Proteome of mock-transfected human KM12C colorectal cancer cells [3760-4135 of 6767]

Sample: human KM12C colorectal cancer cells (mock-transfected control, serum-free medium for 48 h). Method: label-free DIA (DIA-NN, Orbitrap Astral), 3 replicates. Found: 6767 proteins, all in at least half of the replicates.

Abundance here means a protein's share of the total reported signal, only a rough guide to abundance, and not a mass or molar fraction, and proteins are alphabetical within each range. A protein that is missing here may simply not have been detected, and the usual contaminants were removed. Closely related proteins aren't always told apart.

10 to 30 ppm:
AASS (Alpha-aminoadipic semialdehyde synthase, mitochondrial); ABL2 (Tyrosine-protein kinase ABL2); ABTB3 (Ankyrin repeat- and BTB/POZ domain-containing protein 3); ACTG2 (Actin, gamma-enteric smooth muscle); ACTR5 (Actin-related protein 5); AFG2A (ATPase family gene 2 protein homolog A); AGAP3 (Arf-GAP with GTPase, ANK repeat and PH domain-containing protein 3); AGPAT1 (1-acyl-sn-glycerol-3-phosphate acyltransferase alpha); AHCTF1 (Protein ELYS); AHCYL2 (Adenosylhomocysteinase 3); AKAP8 (A-kinase anchor protein 8); ALAD (Delta-aminolevulinic acid dehydratase); ALG3 (Dol-P-Man:Man(5)GlcNAc(2)-PP-Dol alpha-1,3-mannosyltransferase); AMACR (Alpha-methylacyl-CoA racemase); ANAPC1 (Anaphase-promoting complex subunit 1); ANKMY2 (Ankyrin repeat and MYND domain-containing protein 2).
ANKRD22 (Ankyrin repeat domain-containing protein 22); APOD (Apolipoprotein D); APOL2 (Apolipoprotein L2); ARHGAP27 (Rho GTPase-activating protein 27); ARHGAP35 (Rho GTPase-activating protein 35); ARHGAP45 (Rho GTPase-activating protein 45); ARHGAP5 (Rho GTPase-activating protein 5); ARHGEF18 (Rho guanine nucleotide exchange factor 18); ARL5B (ADP-ribosylation factor-like protein 5B); B4GALT7 (Beta-1,4-galactosyltransferase 7); BARGIN (Bargin); BCHE (Cholinesterase); BCL10 (B-cell lymphoma/leukemia 10); BCR (Breakpoint cluster region protein); BIRC6 (Dual E2 ubiquitin-conjugating enzyme/E3 ubiquitin-protein ligase BIRC6); BRD3 (Bromodomain-containing protein 3).
BSPRY (B box and SPRY domain-containing protein); BTAF1 (TATA-binding protein-associated factor 172); BUB1B (Mitotic checkpoint serine/threonine-protein kinase BUB1 beta); C1GALT1C1 (C1GALT1-specific chaperone 1); C2orf49 (Ashwin); C8orf33 (UPF0488 protein C8orf33); CADPS2 (Calcium-dependent secretion activator 2); CAMK2G (Calcium/calmodulin-dependent protein kinase type II subunit gamma); CBL (E3 ubiquitin-protein ligase CBL); CBLL1 (E3 ubiquitin-protein ligase Hakai); CBX5 (Chromobox protein homolog 5); CCDC137 (Coiled-coil domain-containing protein 137); CCDC22 (Coiled-coil domain-containing protein 22); CCDC59 (Thyroid transcription factor 1-associated protein 26); CCNY (Cyclin-Y); CCS (Copper chaperone for superoxide dismutase).
CDC20 (Cell division cycle protein 20 homolog); CDC23 (Cell division cycle protein 23 homolog); CDC40 (Pre-mRNA-processing factor 17); CDCA8 (Borealin); CDK5RAP1 (Mitochondrial tRNA methylthiotransferase CDK5RAP1); CEMIP (Cell migration-inducing and hyaluronan-binding protein); CENPF (Centromere protein F); CHCHD1 (Small ribosomal subunit protein mS37); CHD7 (Chromodomain-helicase-DNA-binding protein 7); CHEK1 (Serine/threonine-protein kinase Chk1); CHEK2 (Serine/threonine-protein kinase Chk2); CHML (Rab proteins geranylgeranyltransferase component A 2); CHRAC1 (Chromatin accessibility complex protein 1); CHUK (Inhibitor of nuclear factor kappa-B kinase subunit alpha); CLK3 (Dual specificity protein kinase CLK3); CLMN (Calmin).
CNBP (CCHC-type zinc finger nucleic acid binding protein); CNNM3 (Metal transporter CNNM3); CNOT2 (CCR4-NOT transcription complex subunit 2); CPTP (Ceramide-1-phosphate transfer protein); CRLF3 (Cytokine receptor-like factor 3); CTCF (Transcriptional repressor CTCF); CUEDC2 (CUE domain-containing protein 2); CXorf38 (Uncharacterized protein CXorf38); DAZAP1 (DAZ-associated protein 1); DCAF1 (DDB1- and CUL4-associated factor 1); DCAF11 (DDB1- and CUL4-associated factor 11); DCAF15 (DDB1- and CUL4-associated factor 15); DCP1B (mRNA-decapping enzyme 1B); DDX10 (Probable ATP-dependent RNA helicase DDX10); DDX28 (Probable ATP-dependent RNA helicase DDX28); DENND4C (DENN domain-containing protein 4C).
DERA (Deoxyribose-phosphate aldolase); DHTKD1 (2-oxoadipate dehydrogenase complex component E1); DHX57 (Putative ATP-dependent RNA helicase DHX57); DNTTIP1 (Deoxynucleotidyltransferase terminal-interacting protein 1); DUS2 (tRNA-dihydrouridine(20) synthase [NAD(P)+]-like); ECE1 (Endothelin-converting enzyme 1); EEF2K (Eukaryotic elongation factor 2 kinase); EEPD1 (Endonuclease/exonuclease/phosphatase family domain-containing protein 1); EFNB2 (Ephrin-B2); EHBP1L1 (EH domain-binding protein 1-like protein 1); EIF4G3 (Eukaryotic translation initiation factor 4 gamma 3); ELMOD2 (ELMO domain-containing protein 2); ELOVL5 (Very long chain fatty acid elongase 5); ENPP4 (Bis(5'-adenosyl)-triphosphatase ENPP4); EPB41L4B (Band 4.1-like protein 4B); EPS15 (Epidermal growth factor receptor substrate 15).
ERC1 (ELKS/Rab6-interacting/CAST family member 1); ERCC3 (General transcription and DNA repair factor IIH helicase/translocase subunit XPB); ETV6 (Transcription factor ETV6); EXOSC1 (Exosome complex component CSL4); EXT2 (Exostosin-2); FAIM (Fas apoptotic inhibitory molecule 1); FAM83B (Protein FAM83B); FAM83D (Protein FAM83D); FAM98C (Protein FAM98C); FANCD2 (Fanconi anemia group D2 protein); FAR1 (Fatty acyl-CoA reductase 1); FBXO7 (F-box only protein 7); FDFT1 (Squalene synthase); FGD4 (FYVE, RhoGEF and PH domain-containing protein 4); FIGNL1 (Fidgetin-like protein 1); FNDC3B (Fibronectin type III domain-containing protein 3B).
FOXK2 (Forkhead box protein K2); FTSJ1 (tRNA (cytidine(32)/guanosine(34)-2'-O)-methyltransferase); GBP1 (Guanylate-binding protein 1); GCC2 (GRIP and coiled-coil domain-containing protein 2); GDPGP1 (GDP-D-glucose phosphorylase 1); GMEB1 (Glucocorticoid modulatory element-binding protein 1); GMIP (GEM-interacting protein); GNA13 (Guanine nucleotide-binding protein subunit alpha-13); GNAI3 (Guanine nucleotide-binding protein G(i) subunit alpha-3); GOLGA7 (Golgin subfamily A member 7); GPAT3 (Glycerol-3-phosphate acyltransferase 3); GPR89A/GPR89B (Golgi pH regulator A); GPX2 (Glutathione peroxidase 2); GSTP1 (Glutathione S-transferase P); GTF2E2 (Transcription initiation factor IIE subunit beta); GUSB (Beta-glucuronidase).
HABP4 (Intracellular hyaluronan-binding protein 4); HECTD1 (E3 ubiquitin-protein ligase HECTD1); HGH1 (Protein HGH1 homolog); HID1 (Protein HID1); HMMR (Hyaluronan mediated motility receptor); IMP4 (U3 small nucleolar ribonucleoprotein protein IMP4); INTS1 (Integrator complex subunit 1); INTS7 (Integrator complex subunit 7); IREB2 (Iron-responsive element-binding protein 2); IRF2BP2 (Interferon regulatory factor 2-binding protein 2); IRGQ (Immunity-related GTPase family Q protein); ITGB5 (Integrin beta-5); ITM2B (Integral membrane protein 2B); JPT1 (Jupiter microtubule associated homolog 1); JPT2 (Jupiter microtubule associated homolog 2); KAT8 (Histone acetyltransferase KAT8).
KATNA1 (Katanin p60 ATPase-containing subunit A1); KBTBD4 (Kelch repeat and BTB domain-containing protein 4); KCTD3 (BTB/POZ domain-containing protein KCTD3); KIF15 (Kinesin-like protein KIF15); KIF3A (Kinesin-like protein KIF3A); KIF4A (Chromosome-associated kinesin KIF4A); KIF5A (Kinesin heavy chain isoform 5A); KLF5 (Krueppel-like factor 5); L1RE1 (LINE-1 retrotransposable element ORF1 protein); LAMTOR1 (Ragulator complex protein LAMTOR1); LENG9 (Leukocyte receptor cluster member 9); LETMD1 (LETM1 domain-containing protein 1); LRCH1 (Leucine-rich repeat and calponin homology domain-containing protein 1); LRCH3 (DISP complex protein LRCH3); LRRC1 (Leucine-rich repeat-containing protein 1); LTN1 (E3 ubiquitin-protein ligase listerin).
LUZP1 (Leucine zipper protein 1); LZTFL1 (Leucine zipper transcription factor-like protein 1); MACC1 (Metastasis-associated in colon cancer protein 1); MACO1 (Macoilin); MADD (MAP kinase-activating death domain protein); MAN1B1 (Endoplasmic reticulum mannosyl-oligosaccharide 1,2-alpha-mannosidase); MAP3K4 (Mitogen-activated protein kinase kinase kinase 4); MAPKAP1 (Target of rapamycin complex 2 subunit MAPKAP1); MCM3AP (Germinal-center associated nuclear protein); ME3 (NADP-dependent malic enzyme, mitochondrial); MED20 (Mediator of RNA polymerase II transcription subunit 20); MED6 (Mediator of RNA polymerase II transcription subunit 6); METTL17 (Ribosome assembly protein METTL17, mitochondrial); MFN2 (Mitofusin-2); MGAT4B (Alpha-1,3-mannosyl-glycoprotein 4-beta-N-acetylglucosaminyltransferase B); MGAT5 (Alpha-1,6-mannosylglycoprotein 6-beta-N-acetylglucosaminyltransferase A).
MLX (Max-like protein X); MMTAG2 (Multiple myeloma tumor-associated protein 2); MRM3 (rRNA methyltransferase 3, mitochondrial); MRPL27 (Large ribosomal subunit protein bL27m); MRPL30 (Large ribosomal subunit protein uL30m); MRPS11 (Small ribosomal subunit protein uS11m); MSTO1 (Protein misato homolog 1); MTA3 (Metastasis-associated protein MTA3); MTERF3 (Transcription termination factor 3, mitochondrial); MTG1 (Mitochondrial ribosome-associated GTPase 1); MYD88 (Myeloid differentiation primary response protein MyD88); MYO10 (Unconventional myosin-X); MYO5C (Unconventional myosin-Vc); NAA16 (N-alpha-acetyltransferase 16, NatA auxiliary subunit); NAB2 (NGFI-A-binding protein 2); NCDN (Neurochondrin).
NCK2 (Cytoplasmic protein NCK2); NCKIPSD (NCK-interacting protein with SH3 domain); NCR3LG1 (Natural cytotoxicity triggering receptor 3 ligand 1); NEDD1 (Protein NEDD1); NFKBIB (NF-kappa-B inhibitor beta); NGLY1 (Peptide-N(4)-(N-acetyl-beta-glucosaminyl)asparagine amidase); NME6 (Nucleoside diphosphate kinase 6); NOM1 (Nucleolar MIF4G domain-containing protein 1); NOTCH2 (Neurogenic locus notch homolog protein 2); NPRL2 (GATOR1 complex protein NPRL2); NR2F2 (COUP transcription factor 2); NRBP1 (Nuclear receptor-binding protein); NRF1 (Nuclear respiratory factor 1); NSRP1 (Nuclear speckle splicing regulatory protein 1); NUP62 (Nuclear pore glycoprotein p62); NVL (Nuclear valosin-containing protein-like).
NXN (Nucleoredoxin); PAK4 (Serine/threonine-protein kinase PAK 4); PAK6 (Serine/threonine-protein kinase PAK 6); PANK2 (Pantothenate kinase 2, mitochondrial); PARL (Presenilin-associated rhomboid-like protein, mitochondrial); PATJ (InaD-like protein); PAXBP1 (PAX3- and PAX7-binding protein 1); PC (Pyruvate carboxylase, mitochondrial); PCDH1 (Protocadherin-1); PCLO (Protein piccolo); PCM1 (Pericentriolar material 1 protein); PDCL (Phosducin-like protein); PEA15 (Astrocytic phosphoprotein PEA-15); PHF23 (PHD finger protein 23); PHKA1 (Phosphorylase b kinase regulatory subunit alpha, skeletal muscle isoform); PHLDA2 (Pleckstrin homology-like domain family A member 2).
PIK3C2A (Phosphatidylinositol 4-phosphate 3-kinase C2 domain-containing subunit alpha); PLAAT3 (Phospholipase A and acyltransferase 3); PLCD1 (1-phosphatidylinositol 4,5-bisphosphate phosphodiesterase delta-1); PLSCR1 (Phospholipid scramblase 1); PNO1 (RNA-binding protein PNO1); POLB (DNA polymerase beta); POLG (DNA polymerase subunit gamma-1); PPFIBP1 (Liprin-beta-1); PPIP5K2 (Inositol hexakisphosphate and diphosphoinositol-pentakisphosphate kinase 2); PPP1R2 (Protein phosphatase inhibitor 2); PPP2R5A (Serine/threonine-protein phosphatase 2A 56 kDa regulatory subunit alpha isoform); PPP2R5C (Serine/threonine-protein phosphatase 2A 56 kDa regulatory subunit gamma isoform); PPP4R2 (Serine/threonine-protein phosphatase 4 regulatory subunit 2); PRAG1 (Inactive tyrosine-protein kinase PRAG1); PROM1 (Prominin-1); PRPF39 (Pre-mRNA-processing factor 39).
PSIP1 (PC4 and SFRS1-interacting protein); PSME4 (Proteasome activator complex subunit 4); PTCD1 (Pentatricopeptide repeat-containing protein 1, mitochondrial); PTGR3 (Prostaglandin reductase 3); PTPN9 (Tyrosine-protein phosphatase non-receptor type 9); PTPRE (Receptor-type tyrosine-protein phosphatase epsilon); PUS7L (Pseudouridylate synthase PUS7L); QPCTL (Glutaminyl-peptide cyclotransferase-like protein); RAB22A (Ras-related protein Rab-22A); RAB3GAP1 (Rab3 GTPase-activating protein catalytic subunit); RAB8B (Ras-related protein Rab-8B); RABEP1 (Rab GTPase-binding effector protein 1); RAD23B (UV excision repair protein RAD23 homolog B); RALBP1 (RalA-binding protein 1); RBMX2 (RNA-binding motif protein, X-linked 2); RFK (Riboflavin kinase).
RGS10 (Regulator of G-protein signaling 10); RIOK3 (Serine/threonine-protein kinase RIO3); RIPK2 (Receptor-interacting serine/threonine-protein kinase 2); RNF213 (E3 ubiquitin-protein ligase RNF213); RNF31 (E3 ubiquitin-protein ligase RNF31); RPRD2 (Regulation of nuclear pre-mRNA domain-containing protein 2); RPS6KB1 (Ribosomal protein S6 kinase beta-1); RPUSD4 (Pseudouridylate synthase RPUSD4, mitochondrial); RTKN (Rhotekin); SAMD1 (Sterile alpha motif domain-containing protein 1); SARG (Specifically androgen-regulated gene protein); SATB1 (DNA-binding protein SATB1); SEPTIN10 (Septin-10); SEPTIN6 (Septin-6); SERINC1 (Serine incorporator 1); SETD7 (Histone-lysine N-methyltransferase SETD7).
SF3B5 (Splicing factor 3B subunit 5); SH3BP4 (SH3 domain-binding protein 4); SIPA1L1 (Signal-induced proliferation-associated 1-like protein 1); SIRT2 (NAD-dependent protein deacetylase sirtuin-2); SKIC3 (Superkiller complex protein 3); SLC1A4 (Neutral amino acid transporter A); SLC20A1 (Sodium-dependent phosphate transporter 1); SLC25A29 (Mitochondrial basic amino acids transporter); SLC25A40 (Mitochondrial glutathione transporter SLC25A40); SLC38A2 (Sodium-coupled neutral amino acid symporter 2); SLC4A7 (Sodium bicarbonate cotransporter 3); SLC5A6 (Sodium-dependent multivitamin transporter); SLCO4A1 (Solute carrier organic anion transporter family member 4A1); SMAD5 (Mothers against decapentaplegic homolog 5); SMC5 (Structural maintenance of chromosomes protein 5); SMG9 (Nonsense-mediated mRNA decay factor SMG9).
SMYD3 (Histone-lysine N-methyltransferase SMYD3); SNAP23 (Synaptosomal-associated protein 23); SNF8 (Vacuolar-sorting protein SNF8); SNRNP27 (U4/U6.U5 small nuclear ribonucleoprotein 27 kDa protein); SNX15 (Sorting nexin-15); SPAG1 (Sperm-associated antigen 1); SPEN (Msx2-interacting protein); SPIN1 (Spindlin-1); SPOUT1 (28S rRNA (uridine-N(3))-methyltransferase); SPRYD7 (SPRY domain-containing protein 7); SRSF10 (Serine/arginine-rich splicing factor 10); STAM2 (Signal transducing adapter molecule 2); STEEP1 (STING ER exit protein); STIM1 (Stromal interaction molecule 1); STK4 (Serine/threonine-protein kinase 4); STX12 (Syntaxin-12).
SUN1 (SUN domain-containing protein 1); SVIL (Supervillin); TAB1 (TGF-beta-activated kinase 1 and MAP3K7-binding protein 1); TAF5 (Transcription initiation factor TFIID subunit 5); TAOK1 (Serine/threonine-protein kinase TAO1); TBC1D10B (TBC1 domain family member 10B); TBC1D17 (TBC1 domain family member 17); TBC1D22A (TBC1 domain family member 22A); TBCK (TBC domain-containing protein kinase-like protein); TERF2 (Telomeric repeat-binding factor 2); TERF2IP (Telomeric repeat-binding factor 2-interacting protein 1); THOC7 (THO complex subunit 7); TIA1 (Cytotoxic granule associated RNA binding protein TIA1); TMCO4 (Transmembrane and coiled-coil domain-containing protein 4); TMEM192 (Transmembrane protein 192); TMEM51 (Transmembrane protein 51).
TMF1 (TATA element modulatory factor); TNFRSF10B (Tumor necrosis factor receptor superfamily member 10B); TNIP1 (TNFAIP3-interacting protein 1); TOMM40L (Mitochondrial import receptor subunit TOM40B); TOR1A (Torsin-1A); TPRN (Taperin); TRA2A (Transformer-2 protein homolog alpha); TRAF2 (TNF receptor-associated factor 2); TRAPPC1 (Trafficking protein particle complex subunit 1); TRAPPC6B (Trafficking protein particle complex subunit 6B); TRAPPC8 (Trafficking protein particle complex subunit 8); TRAPPC9 (Trafficking protein particle complex subunit 9); TRIM24 (Transcription intermediary factor 1-alpha); TRIM29 (Tripartite motif-containing protein 29); TRIM41 (E3 ubiquitin-protein ligase TRIM41); TRIM56 (E3 ubiquitin-protein ligase TRIM56).
TRIP4 (Activating signal cointegrator 1); TRMT11 (tRNA (guanine(10)-N(2))-methyltransferase TRMT11); TSR3 (18S rRNA aminocarboxypropyltransferase); TTF2 (Transcription termination factor 2); TTI1 (TELO2-interacting protein 1 homolog); TUBB3 (Tubulin beta-3 chain); TUBGCP4 (Gamma-tubulin complex component 4); TUT7 (Terminal uridylyltransferase 7); TXNDC9 (Thioredoxin domain-containing protein 9); UBAC1 (Ubiquitin-associated domain-containing protein 1); UBR1 (E3 ubiquitin-protein ligase UBR1); UFM1 (Ubiquitin-fold modifier 1); UPP1 (Uridine phosphorylase 1); USP22 (Ubiquitin carboxyl-terminal hydrolase 22); USP36 (Ubiquitin carboxyl-terminal hydrolase 36); USP47 (Ubiquitin carboxyl-terminal hydrolase 47).
USP8 (Ubiquitin carboxyl-terminal hydrolase 8); UTP11 (Probable U3 small nucleolar RNA-associated protein 11); VAMP7 (Vesicle-associated membrane protein 7); VEZF1 (Vascular endothelial zinc finger 1); VPS11 (Vacuolar protein sorting-associated protein 11 homolog); VPS13A (Intermembrane lipid transfer protein VPS13A); VPS50 (Syndetin); VPS52 (Vacuolar protein sorting-associated protein 52 homolog); VTI1A (Vesicle transport through interaction with t-SNAREs homolog 1A); WAC (WW domain-containing adapter protein with coiled-coil); WDR26 (WD repeat-containing protein 26); WDR48 (WD repeat-containing protein 48); WDR6 (tRNA (34-2'-O)-methyltransferase regulator WDR6); WDR82 (WD repeat-containing protein 82); WIPF2 (WAS/WASL-interacting protein family member 2); WLS (Protein wntless homolog).
YES1 (Tyrosine-protein kinase Yes); YIPF6 (Protein YIPF6); YTHDF1 (YTH domain-containing family protein 1); ZC3H14 (Zinc finger CCCH domain-containing protein 14); ZC3H7B (Zinc finger CCCH domain-containing protein 7B); ZMYM3 (Zinc finger MYM-type protein 3); ZNF292 (Zinc finger protein 292); ZZEF1 (Zinc finger ZZ-type and EF-hand domain-containing protein 1).